# SM 34:0;O2

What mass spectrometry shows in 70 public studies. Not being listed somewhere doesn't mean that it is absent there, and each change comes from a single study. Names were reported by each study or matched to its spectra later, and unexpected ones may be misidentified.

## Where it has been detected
• blood plasma (Homo sapiens): 7 studies
• liver (Mus musculus): 7 studies
• blood serum (Homo sapiens): 4 studies
• blood plasma (Mus musculus): 4 studies
• cerebral cortex (Mus musculus): 3 studies
• heart (Mus musculus): 3 studies
• subcutaneous adipose tissue (Homo sapiens): 2 studies
• visceral adipose tissue (Homo sapiens): 2 studies
• left ventricle (Homo sapiens): 2 studies
• MIA PaCa-2 cells (Homo sapiens): 2 studies
• C2C12 cells (Mus musculus): 2 studies
• brain (Mus musculus): 2 studies
• feces (Mus musculus): 2 studies
• skeletal muscle (Mus musculus): 2 studies
• blood serum (Mus musculus): 2 studies
• basal ganglia (Mus musculus): 2 studies
• cerebellum (Mus musculus): 2 studies
• hippocampus (Mus musculus): 2 studies
• hypothalamus (Mus musculus): 2 studies
• medulla (Mus musculus): 2 studies
• midbrain (Mus musculus): 2 studies
• olfactory bulb (Mus musculus): 2 studies
• pons (Mus musculus): 2 studies
• thalamus (Mus musculus): 2 studies
• blood serum (Rattus norvegicus): 2 studies
• blood plasma (Rattus norvegicus): 2 studies
• blood serum (Bos taurus): 1 study
• 17CM98 cells (Canis lupus familiaris): 1 study
• Abram cells (Canis lupus familiaris): 1 study
• Angus cells (Canis lupus familiaris): 1 study
• Bliley cells (Canis lupus familiaris): 1 study
• C2 cells (Canis lupus familiaris): 1 study
• CML6M cells (Canis lupus familiaris): 1 study
• CMT12 cells (Canis lupus familiaris): 1 study
• CMT27 cells (Canis lupus familiaris): 1 study
• CTAC cells (Canis lupus familiaris): 1 study
• Cindy-HSA cells (Canis lupus familiaris): 1 study
• D17 cells (Canis lupus familiaris): 1 study
• DH82 cells (Canis lupus familiaris): 1 study
• Den-HSA cells (Canis lupus familiaris): 1 study
• Gracie cells (Canis lupus familiaris): 1 study
• HMPOS cells (Canis lupus familiaris): 1 study
• Jones cells (Canis lupus familiaris): 1 study
• Kinsey cells (Canis lupus familiaris): 1 study
• McKinley cells (Canis lupus familiaris): 1 study
• Moresco cells (Canis lupus familiaris): 1 study
• Nike cells (Canis lupus familiaris): 1 study
• OS24 cells (Canis lupus familiaris): 1 study
• OSA8 cells (Canis lupus familiaris): 1 study
• PARKS cells (Canis lupus familiaris): 1 study
• SB cells (Canis lupus familiaris): 1 study
• STSA-1 cells (Canis lupus familiaris): 1 study
• Tyler1 cells (Canis lupus familiaris): 1 study
• Tyler2 cells (Canis lupus familiaris): 1 study
• Yamane cells (Canis lupus familiaris): 1 study
• skeletal muscle (Danio rerio): 1 study
• whole body (Haemonchus contortus): 1 study
• HEK293 cells (Homo sapiens): 1 study
• SKOV3IP1 cells (Homo sapiens): 1 study
• adipocytes (Homo sapiens): 1 study
• urine (Homo sapiens): 1 study
• K562 cells (Homo sapiens): 1 study
• tongue (Homo sapiens): 1 study
• jejunum lumen (Homo sapiens): 1 study
• liver (Homo sapiens): 1 study
• induced pluripotent stem cells (Homo sapiens): 1 study
• pluripotent stem cells (Homo sapiens): 1 study
• definitive endoderm (Homo sapiens): 1 study
• anterior foregut endoderm (Homo sapiens): 1 study
• lung progenitor cells (Homo sapiens): 1 study
• HCT116 cells (Homo sapiens): 1 study
• HepG2 cells (Homo sapiens): 1 study
• prostate cell lines (Homo sapiens): 1 study
• stool (Homo sapiens): 1 study
• superior frontal grey matter (Homo sapiens): 1 study
• superior frontal white matter (Homo sapiens): 1 study
• superior parietal grey matter (Homo sapiens): 1 study
• superior parietal white matter (Homo sapiens): 1 study
• aortic valve (Homo sapiens): 1 study
• PANC-1 cells (Homo sapiens): 1 study
• RCC4 cells (Homo sapiens): 1 study
• adipocyte spheroids (Homo sapiens): 1 study
• white adipose tissue (Homo sapiens): 1 study
• A549 cells (Homo sapiens): 1 study
• adrenal gland (Mus musculus): 1 study
• brown adipose tissue (Mus musculus): 1 study
• ear skin (Mus musculus): 1 study
• eye (Mus musculus): 1 study
• kidney (Mus musculus): 1 study
• small intestine (Mus musculus): 1 study
• testis (Mus musculus): 1 study
• white adipose tissue (Mus musculus): 1 study
• cecum (Mus musculus): 1 study
• cecum (Mus musculus with Bacteroides thetaiotaomicron): 1 study
• lung airways (Mus musculus): 1 study
• blood serum (Mus musculus with Toxoplasma gondii): 1 study
• adipose tissue (Mus musculus): 1 study
• lung (Mus musculus): 1 study
• liver tumor (Mus musculus): 1 study
• CD8+ T cells (Mus musculus): 1 study
• mPDAC1 cells (Mus musculus): 1 study
• pancreatic tumor cancer cells (Mus musculus): 1 study
• pancreatic cancer cells (Mus musculus): 1 study
• bone marrow-derived macrophages (Mus musculus): 1 study
• cultured cells (Mycoplasma mycoides): 1 study
• blood serum (Oncorhynchus mykiss): 1 study
• hippocampus (Rattus norvegicus): 1 study
• gastrocnemius muscle (Rattus norvegicus): 1 study
• heart (Rattus norvegicus): 1 study
• kidney (Rattus norvegicus): 1 study
• lung (Rattus norvegicus): 1 study
• liver (Rattus norvegicus): 1 study
• white adipose tissue (Rattus norvegicus): 1 study

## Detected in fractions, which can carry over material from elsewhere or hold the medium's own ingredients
• blood plasma, HDL (Homo sapiens): 1 study
• endothelial cells, extracellular vesicles (Mus musculus): 1 study

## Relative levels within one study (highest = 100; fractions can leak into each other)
• Mus musculus: cerebellum 100, medulla 95, olfactory bulb 81, pons 58, down to basal ganglia 32

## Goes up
• fibrotic vs mildly diseased section, in tricuspid aortic valve tissue from female patients with fibro-calcific aortic valve disease: 2.5-fold (n=6)
• calcific vs mildly diseased section, in tricuspid aortic valve tissue from female patients with fibro-calcific aortic valve disease: 2.7-fold (n=6)
• calcific vs mildly diseased section, in tricuspid aortic valve tissue from male patients with fibro-calcific aortic valve disease: 1.7-fold (n=8)
• after meal vs before meal, control low-fat diet, in blood plasma of rats fed a low-fat control diet: 1.7-fold (n=10)
• high-fat diet vs low-fat control diet, before meal, in blood plasma of rats fed a high-fat diet vs blood plasma of rats fed a low-fat control diet: 1.5-fold (n=10)
• Toxoplasma gondii infection (7 weeks) vs uninfected, in serum of adult male C57BL/6 mice: 1.8-fold (n=8)
• high fat diet vs control diet, in Chchd10 S55L mutant mice, in serum of 250-day-old female mice: 1.7-fold (n=6)
• phosphoethanolamine (1 day) vs control medium, in activated OT-I CD8+ T cells from mice expanded in culture: 2-fold (n=5)
• phosphoethanolamine (3 days) vs control medium, in activated OT-I CD8+ T cells from mice expanded in culture: 3-fold (n=5)
• phosphoethanolamine (5 days) vs control medium, in activated OT-I CD8+ T cells from mice expanded in culture: 3-fold (n=5)
• lipid-depleted vs lipid-replete serum, in RPMI, in KrasG12D; Trp53-null mouse pancreatic ductal adenocarcinoma cells (mPDAC1) cultured in RPMI-1640: 3.7-fold (n=3)

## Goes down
• 10 µM fumonisin B1 vs vehicle, in human A549 lung cancer cells: 1.8-fold (n=3)
• myriocin vs no myriocin, both on cis-unsaturated high-fat diet, in plasma of Ldlr-/- mice fed a 60% high-fat diet for 16 weeks: 2.1-fold (n=5)
• myriocin vs no myriocin, both on trans-unsaturated high-fat diet, in plasma of Ldlr-/- mice fed a 60% high-fat diet for 16 weeks: 1.8-fold (n=5)
• elaidate-d17 vs ethanol vehicle, in spent culture medium of human Huh7 cells grown in delipidated medium: 1.8-fold (n=3)
• alpha-eleostearic acid (50 uM, 24 h) vs vehicle, in RPMI, in mouse pancreatic ductal adenocarcinoma mPDAC1 cells cultured in RPMI: 1.7-fold (n=3)
• Alport syndrome vs diabetic kidney disease, in urine of adult human donors: 1.5-fold (n=15)

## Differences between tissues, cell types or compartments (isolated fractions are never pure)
• cerebellum vs cerebral cortex, in brain regions of 92-week-old wild-type C57BL/6N mice: 2.1-fold higher (n=16)
• olfactory bulb vs cerebral cortex, in brain regions of 92-week-old wild-type C57BL/6N mice: 2-fold higher (n=15)